## Phospholipid species in human MDA-MB-231 breast cancer cells after 10 µM iron(III)-salophene complex 1

MDA-MB-231 triple-negative breast cancer cells were treated for 2 h with 10 µM of iron(III)-salophene complex 1 or with DMSO vehicle before PC and PE species were measured by targeted UPLC-MS/MS. Iron(III)-salophene complexes catalyse one-electron transfer reactions that oxidise membrane phospholipids and deplete NADPH, favouring ferroptotic cell death.

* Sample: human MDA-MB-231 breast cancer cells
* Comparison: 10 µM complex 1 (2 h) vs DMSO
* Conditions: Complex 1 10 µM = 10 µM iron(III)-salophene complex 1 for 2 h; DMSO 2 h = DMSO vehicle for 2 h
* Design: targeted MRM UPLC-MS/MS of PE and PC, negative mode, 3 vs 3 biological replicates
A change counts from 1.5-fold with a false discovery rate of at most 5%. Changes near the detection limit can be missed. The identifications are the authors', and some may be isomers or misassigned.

Of 77 compounds tested, 2 were higher and 12 lower in “Complex 1 10 µM” than in “DMSO 2 h”.

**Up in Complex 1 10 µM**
Compound	Factor	Same direction in
PE 16:0_18:0	1.9x	3/3
PE 16:0/16:0	1.7x	3/3

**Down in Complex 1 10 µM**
Compound	Factor	Same direction in
PC 18:1_20:5	2.5x	3/3
PC 16:0_22:6	2.3x	3/3
PC 18:1_22:6	2.1x	3/3
PC 18:0_22:6	2x	3/3
PC 18:1_20:4	1.7x	3/3
PC 18:2_22:5	1.7x	3/3
PE 16:0_20:4	1.7x	3/3
PC 16:0_20:4	1.6x	3/3
PE 18:1_20:4	1.6x	3/3
PE 18:1_20:5	1.6x	3/3
PE 16:0_22:6	1.6x	3/3
PC 16:1_22:5	1.5x	3/3

The species that decline all contain polyunsaturated chains, including arachidonic (20:4), eicosapentaenoic (20:5), docosapentaenoic (22:5) and docosahexaenoic (22:6) acid, in both PC and PE. Two species that rise, PE 16:0_18:0 and PE 16:0/16:0, are fully saturated and cannot be peroxidised.